# Gfra1 GDNF family receptor alpha-1, Rattus norvegicus

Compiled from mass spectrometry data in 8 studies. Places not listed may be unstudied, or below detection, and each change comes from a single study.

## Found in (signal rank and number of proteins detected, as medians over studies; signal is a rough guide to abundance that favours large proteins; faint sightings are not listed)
lateral septum; rank 2400 of 3800 (1 study)
spinal cord; rank 3100 of 5700 (2 studies, 2600 to 3600)
frontal cortex; rank 3700 of 6700 (1 study)
nucleus accumbens; rank 3800 of 5900 (2 studies, 3100 to 4500)
hippocampus; rank 4600 of 7300 (2 studies, 3600 to 5600)